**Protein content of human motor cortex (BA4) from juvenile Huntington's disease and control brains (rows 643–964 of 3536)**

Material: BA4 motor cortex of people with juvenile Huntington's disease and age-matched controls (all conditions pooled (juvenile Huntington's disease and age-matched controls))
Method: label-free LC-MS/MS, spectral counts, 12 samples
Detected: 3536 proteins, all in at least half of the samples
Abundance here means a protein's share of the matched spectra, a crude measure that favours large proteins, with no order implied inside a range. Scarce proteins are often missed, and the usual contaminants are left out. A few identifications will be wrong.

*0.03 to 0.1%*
ABI2 (Abl interactor 2); ABLIM1 (Actin-binding LIM protein 1); ACAA1 (3-ketoacyl-CoA thiolase, peroxisomal); ACSL3 (Fatty acid CoA ligase Acsl3); ACTR1B (Beta-centractin); ADAM22 (Disintegrin and metalloproteinase domain-containing protein 22); AGK (Acylglycerol kinase, mitochondrial); AGRN (Agrin); AHNAK2 (Protein AHNAK2); ANXA7 (Annexin A7); AP1G1 (AP-1 complex subunit gamma-1); AP1M1 (AP-1 complex subunit mu-1); APP (Amyloid-beta precursor protein); AQP4 (Aquaporin-4); ARHGAP35 (Rho GTPase-activating protein 35); ARL3 (ADP-ribosylation factor-like protein 3); ATP2B3 (Plasma membrane calcium-transporting ATPase 3); ATP5PB (ATP synthase peripheral stalk subunit b, mitochondrial); ATP5PF (ATP synthase peripheral stalk subunit F6, mitochondrial); ATP6V1F (V-type proton ATPase subunit F); BDH1 (D-beta-hydroxybutyrate dehydrogenase, mitochondrial); BGN (Biglycan); BRSK1 (Serine/threonine-protein kinase BRSK1); BSG (Basigin).
C1QBP (Complement component 1 Q subcomponent-binding protein, mitochondrial); CACYBP (Calcyclin-binding protein); CAMK1D (Calcium/calmodulin-dependent protein kinase type 1D); CAMK2D (Calcium/calmodulin-dependent protein kinase type II subunit delta); CAMKK1 (Calcium/calmodulin-dependent protein kinase kinase 1); CAPZA1 (F-actin-capping protein subunit alpha-1); CASK (Peripheral plasma membrane protein CASK); CD9 (CD9 antigen); CDC37 (Hsp90 co-chaperone Cdc37); CEND1 (Cell cycle exit and neuronal differentiation protein 1); CLTA (Clathrin light chain A); COL1A1 (Collagen alpha-1(I) chain); COL1A2 (Collagen alpha-2(I) chain); COPA (Coatomer subunit alpha); COPS4 (COP9 signalosome complex subunit 4); CORO2B (Coronin-2B); COX5B (Cytochrome c oxidase subunit 5B, mitochondrial); COX6B1 (Cytochrome c oxidase subunit 6B1); CPE (Carboxypeptidase E); CPLX2 (Complexin-2); CRKL (Crk-like protein); CRYZ (Quinone oxidoreductase); CSTB (Cystatin-B); CTNND1 (Catenin delta-1).
CUL3 (Cullin-3); CUL5 (Cullin-5); DARS1 (Aspartate--tRNA ligase, cytoplasmic); DBNL (Drebrin-like protein); DBT (Lipoamide acyltransferase component of branched-chain alpha-keto acid dehydrogenase complex, mitochondrial); DCLK2 (Serine/threonine-protein kinase DCLK2); DDT (D-dopachrome decarboxylase); DDX17 (Probable ATP-dependent RNA helicase DDX17); DECR1 (2,4-dienoyl-CoA reductase [(3E)-enoyl-CoA-producing], mitochondrial); DGLUCY (D-glutamate cyclase, mitochondrial); DLG3 (Discs, large homolog 3 (Neuroendocrine-dlg, Drosophila), isoform CRA_b); DNAJA2 (DnaJ homolog subfamily A member 2); DNAJB1 (DnaJ homolog subfamily B member 1); DNAJB2 (DnaJ homolog subfamily B member 2); DYNLL2 (Dynein light chain 2, cytoplasmic); EEF1B2 (Elongation factor 1-beta); EEF1D (Elongation factor 1-delta); EIF3A (Eukaryotic translation initiation factor 3 subunit A); EIF4H (Eukaryotic translation initiation factor 4H); EIF5A (Eukaryotic translation initiation factor 5A-1); ENDOD1 (Endonuclease domain-containing 1 protein); ENOPH1 (Enolase-phosphatase E1); EPHA4 (Ephrin type-A receptor 4); ETFDH (Electron transfer flavoprotein-ubiquinone oxidoreductase, mitochondrial).
FABP5 (Fatty acid-binding protein 5); FAHD2A (Oxaloacetate tautomerase FAHD2A, mitochondrial); FARP1 (FERM, ARHGEF and pleckstrin domain-containing protein 1); FGG (Fibrinogen gamma chain); FKBP1A (Peptidyl-prolyl cis-trans isomerase FKBP1A); G6PD (Glucose-6-phosphate 1-dehydrogenase); GAS7 (Growth arrest-specific protein 7); GDAP1L1 (Ganglioside-induced differentiation-associated protein 1-like 1); GET3 (ATPase GET3); GJA1 (Gap junction alpha-1 protein); GNAI1 (Guanine nucleotide-binding protein G(i) subunit alpha-1); GNG7 (Guanine nucleotide-binding protein G(I)/G(S)/G(O) subunit gamma-7); GPD1L (Glycerol-3-phosphate dehydrogenase 1-like protein); GPM6A (Neuronal membrane glycoprotein M6-a); GPX1 (Glutathione peroxidase 1); GRIPAP1 (GRIP1-associated protein 1); GSK3A (Glycogen synthase kinase-3 alpha); GSR (Glutathione reductase, mitochondrial); HACD3 (Very-long-chain (3R)-3-hydroxyacyl-CoA dehydratase 3); HADH (Hydroxyacyl-coenzyme A dehydrogenase, mitochondrial); HDLBP (High density lipoprotein binding protein (Vigilin), isoform CRA_a); HEPACAM (Hepatic and glial cell adhesion molecule); HIBADH (3-hydroxyisobutyrate dehydrogenase, mitochondrial); HMGB1 (High mobility group protein B1).
HMOX2 (Heme oxygenase 2); HNRNPC (Heterogeneous nuclear ribonucleoproteins C1/C2); HNRNPL (Heterogeneous nuclear ribonucleoprotein L); HRAS (GTPase HRas); HSD17B10 (3-hydroxyacyl-CoA dehydrogenase type-2); HSD17B12 (Very-long-chain 3-oxoacyl-CoA reductase); HSDL2 (Hydroxysteroid dehydrogenase-like protein 2); IDH1 (Isocitrate dehydrogenase [NADP] cytoplasmic); IGKC (Immunoglobulin kappa constant); ILF2 (Interleukin enhancer-binding factor 2); IPO7 (Importin-7); KCTD16 (BTB/POZ domain-containing protein KCTD16); KHSRP (Far upstream element-binding protein 2); KIAA0513 (Uncharacterized protein KIAA0513); KIF5B (Kinesin-1 heavy chain); KLC2 (Kinesin light chain 2); LAMC1 (Laminin subunit gamma-1); LHPP (Phospholysine phosphohistidine inorganic pyrophosphate phosphatase); LLGL1 (Lethal(2) giant larvae protein homolog 1); MAOA (Amine oxidase [flavin-containing] A); MAP1S (Microtubule-associated protein 1S); MAPK10 (Stress-activated protein kinase JNK); MARK2 (Non-specific serine/threonine protein kinase); MAT2A (S-adenosylmethionine synthase isoform type-2).
ME1 (NADP-dependent malic enzyme); MGST3 (Glutathione S-transferase 3, mitochondrial); MIF (Macrophage migration inhibitory factor); MINK1 (Misshapen-like kinase 1); MPI (Mannose-6-phosphate isomerase); MSN (Moesin); NAP1L4 (Nucleosome assembly protein 1-like 4); NARS1 (Asparagine--tRNA ligase, cytoplasmic); NCALD (Neurocalcin-delta); NDRG3 (Protein NDRG3); NDUFA12 (NADH dehydrogenase [ubiquinone] 1 alpha subcomplex subunit 12); NDUFB10 (NADH dehydrogenase [ubiquinone] 1 beta subcomplex subunit 10); NDUFS8 (NADH dehydrogenase [ubiquinone] iron-sulfur protein 8, mitochondrial); NECTIN1 (Nectin-1); NIPSNAP2 (Protein NipSnap homolog 2); NIT2 (Omega-amidase NIT2); NPTX1 (Neuronal pentraxin-1); NSFL1C (NSFL1 cofactor p47); NUDC (Nuclear migration protein nudC); OAT (Ornithine aminotransferase, mitochondrial); OGT (UDP-N-acetylglucosamine--peptide N-acetylglucosaminyltransferase 110 kDa subunit); OMG (Oligodendrocyte-myelin glycoprotein); PAFAH1B2 (Platelet-activating factor acetylhydrolase IB subunit alpha2); PCCA (Propionyl-CoA carboxylase alpha chain, mitochondrial).
PDIA4 (Protein disulfide-isomerase A4); PGLS (6-phosphogluconolactonase); PGRMC1 (Membrane-associated progesterone receptor component 1); PIP4K2A (Phosphatidylinositol 5-phosphate 4-kinase type-2 alpha); PIP5K1C (Phosphatidylinositol 4-phosphate 5-kinase type-1 gamma); PITHD1 (PITH domain-containing protein 1); PITPNA (Phosphatidylinositol transfer protein alpha isoform); PLIN3 (Perilipin-3); PPM1A (Protein phosphatase 1A); PPM1H (Protein phosphatase 1H); PPP1R9B (Neurabin-2); PPP2R2A (Serine/threonine-protein phosphatase 2A 55 kDa regulatory subunit B alpha isoform); PPP2R5D (Serine/threonine-protein phosphatase 2A 56 kDa regulatory subunit delta isoform); PPP3CB (Serine/threonine-protein phosphatase 2B catalytic subunit beta isoform); PPP5C (Serine/threonine-protein phosphatase 5); PRKAR2A (cAMP-dependent protein kinase type II-alpha regulatory subunit); PRKCA (Protein kinase C alpha type); PRPS1 (Ribose-phosphate pyrophosphokinase 1); PSIP1 (PC4 and SFRS1-interacting protein); PSMA1 (Proteasome subunit alpha type-1); PSMA6 (Proteasome subunit alpha type-6); PSMA7 (Proteasome subunit alpha type-7); PSMC1 (26S proteasome regulatory subunit 4); PSMD11 (26S proteasome non-ATPase regulatory subunit 11).
PSMD13 (26S proteasome non-ATPase regulatory subunit 13); PSMD3 (26S proteasome non-ATPase regulatory subunit 3); PTGDS (Prostaglandin-H2 D-isomerase); PTPN23 (Tyrosine-protein phosphatase non-receptor type 23); RAB14 (Ras-related protein Rab-14); RAB3A (Ras-related protein Rab-3A); RAB6B (Ras-related protein Rab-6B); RAD23B (UV excision repair protein RAD23 homolog B); RALA (Ras-related protein Ral-A); RANBP1 (Ran-specific GTPase-activating protein); RAP2A (Ras-related protein Rap-2a); RHOB (Rho-related GTP-binding protein RhoB); RPL12 (Large ribosomal subunit protein uL11); RPL13A (Large ribosomal subunit protein uL13); RPL7 (Large ribosomal subunit protein uL30); RPL7A (Large ribosomal subunit protein eL8); RPLP2 (Large ribosomal subunit protein P2); RPS2 (Small ribosomal subunit protein uS5); RPS3 (Small ribosomal subunit protein uS3); RPS9 (Small ribosomal subunit protein uS4); RYR2 (Ryanodine receptor 2); S100A1 (Protein S100-A1); S100A13 (Protein S100-A13); SAMM50 (Sorting and assembly machinery component 50 homolog).
SCAMP1 (Secretory carrier-associated membrane protein 1); SCCPDH (Saccharopine dehydrogenase-like oxidoreductase); SET (Protein SET); SFXN5 (Sideroflexin-5); SH3GL1 (Endophilin-A2); SH3GL3 (Endophilin-A3); SLC25A4 (ADP/ATP translocase 1); SLC25A5 (ADP/ATP translocase 2); SLC4A1 (Band 3 anion transport protein); SLC4A10 (Sodium-driven chloride bicarbonate exchanger); SLC6A17 (Sodium-dependent neutral amino acid transporter SLC6A17); SRGAP3 (SLIT-ROBO Rho GTPase-activating protein 3); SRI (Sorcin); SSBP1 (Single-stranded DNA-binding protein, mitochondrial); ST13 (Hsc70-interacting protein); STAM (Signal transducing adapter molecule 1); STRAP (Serine-threonine kinase receptor-associated protein); STX12 (Syntaxin-12); SUGT1 (Protein SGT1 homolog); SYN3 (Synapsin-3); TNC (Tenascin); TOM1L2 (TOM1-like protein 2); TPD52L2 (Tumor protein D54); TPP1 (Tripeptidyl-peptidase 1).
TPP2 (Tripeptidyl-peptidase 2); TPPP3 (Tubulin polymerization-promoting protein family member 3); TPT1 (Translationally-controlled tumor protein); TTYH1 (Protein tweety homolog 1); TUBA8 (Tubulin alpha-8 chain); TWF2 (Twinfilin-2); TXNL1 (Thioredoxin-like protein 1); UBE2L3 (Ubiquitin-conjugating enzyme E2 L3); UBE2N (Ubiquitin-conjugating enzyme E2 N); UBE2V2 (Ubiquitin-conjugating enzyme E2 variant 2); UBR4 (E3 ubiquitin-protein ligase UBR4); UGGT1 (UDP-glucose:glycoprotein glucosyltransferase 1); VARS1 (Valine--tRNA ligase); VGF (Neurosecretory protein VGF); VPS26B (Vacuolar protein sorting-associated protein 26B); VPS29 (Vacuolar protein sorting-associated protein 29); WDR47 (WD repeat-containing protein 47); XPNPEP1 (Xaa-Pro aminopeptidase 1).

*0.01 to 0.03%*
ACACA (Acetyl-CoA carboxylase 1); ACADSB (Short/branched chain specific acyl-CoA dehydrogenase, mitochondrial); ADSS2 (Adenylosuccinate synthetase isozyme 2); AKR7A2 (Aflatoxin B1 aldehyde reductase member 2); ALCAM (CD166 antigen); ANXA1 (Annexin A1); ARFGAP1 (ADP-ribosylation factor GTPase-activating protein 1); ARPC4 (Actin-related protein 2/3 complex subunit 4); ARRB1 (Beta-arrestin-1); ASAP1 (Arf-GAP with SH3 domain, ANK repeat and PH domain-containing protein 1); ASRGL1 (Isoaspartyl peptidase/L-asparaginase); ATP5MF-PTCD1 (ATP5MF-PTCD1 readthrough); BLVRA (Biliverdin reductase A); CADM1 (Cell adhesion molecule 1); CALB1 (Calbindin).
CAPN2 (Calpain-2 catalytic subunit); CD99L2 (CD99 antigen-like protein 2); CDC42BPB (Serine/threonine-protein kinase MRCK beta); CFL2 (Cofilin-2); CHGA (Chromogranin-A); COL4A2 (Collagen alpha-2(IV) chain); COL6A1 (Collagen alpha-1(VI) chain); COPS2 (COP9 signalosome complex subunit 2); CPLX1 (Complexin-1); CYB5R1 (NADH-cytochrome b5 reductase 1); DDAH2 (Putative hydrolase DDAH2); DDX3X (ATP-dependent RNA helicase DDX3X); DNAJB4 (DnaJ homolog subfamily B member 4); DSTN (Destrin); ECH1 (Delta(3,5)-Delta(2,4)-dienoyl-CoA isomerase, mitochondrial).
EHD1 (EH domain-containing protein 1); EIF4E (Eukaryotic translation initiation factor 4E); ERC2 (ERC protein 2); FECH (Ferrochelatase, mitochondrial); FKBP3 (Peptidyl-prolyl cis-trans isomerase FKBP3); GAD2 (Glutamate decarboxylase 2); GMFB (Glia maturation factor beta); GPX4 (Phospholipid hydroperoxide glutathione peroxidase GPX4); GRM3 (Metabotropic glutamate receptor 3); HIBCH (3-hydroxyisobutyryl-CoA hydrolase, mitochondrial); HNRNPD (Heterogeneous nuclear ribonucleoprotein D0); HTT (Huntingtin); IMPA1 (Inositol monophosphatase 1); LGI1 (Leucine-rich glioma-inactivated protein 1); MACROH2A1 (Core histone macro-H2A.1).
MAP2K2 (Dual specificity mitogen-activated protein kinase kinase 2); MAPK3 (Mitogen-activated protein kinase 3); MAT2B (Methionine adenosyltransferase 2 subunit beta); MYH11 (Myosin-11); MYH14 (Myosin-14); NAGK (N-acetyl-D-glucosamine kinase); NCS1 (Neuronal calcium sensor 1); NDRG4 (Protein NDRG4); NDUFA7 (NADH dehydrogenase [ubiquinone] 1 alpha subcomplex subunit 7); NDUFB4 (NADH dehydrogenase [ubiquinone] 1 beta subcomplex subunit 4); NECAP1 (Adaptin ear-binding coat-associated protein 1); PAFAH1B3 (Platelet-activating factor acetylhydrolase IB subunit alpha1); PALS2 (Protein PALS2); PITRM1 (Presequence protease, mitochondrial); PLXNA1 (Plexin-A1).
PNPO (Pyridoxine-5'-phosphate oxidase); PPFIA2 (Liprin-alpha-2); PREPL (Prolyl endopeptidase-like); PRKAR1A (cAMP-dependent protein kinase type I-alpha regulatory subunit); PRKCE (Protein kinase C epsilon type); PSMA5 (Proteasome subunit alpha type-5); PSMC2 (26S proteasome regulatory subunit 7); PSMC4 (26S proteasome regulatory subunit 6B); RAB18 (Ras-related protein Rab-18); RAB5A (Ras-related protein Rab-5A); RAB8B (Ras-related protein Rab-8B); RABEP1 (Rab GTPase-binding effector protein 1); RCN1 (Reticulocalbin-1); RUVBL1 (RuvB-like 1); SARS2 (Serine--tRNA ligase, mitochondrial).
SEC24C (Protein transport protein Sec24C); SEC31A (Protein transport protein Sec31A); SHTN1 (Shootin-1); SLC44A2 (Choline transporter-like protein 2); SNTA1 (Alpha-1-syntrophin); SRSF1 (Serine/arginine-rich-splicing factor 1); SULT4A1 (Sulfotransferase 4A1); TARS1 (Threonine--tRNA ligase 1, cytoplasmic); TBCB (Tubulin-folding cofactor B); TMSB10 (Thymosin beta-10); UQCRQ (Cytochrome b-c1 complex subunit 8); VPS4A (Vacuolar protein sorting-associated protein 4A); WASF1 (Actin-binding protein WASF1).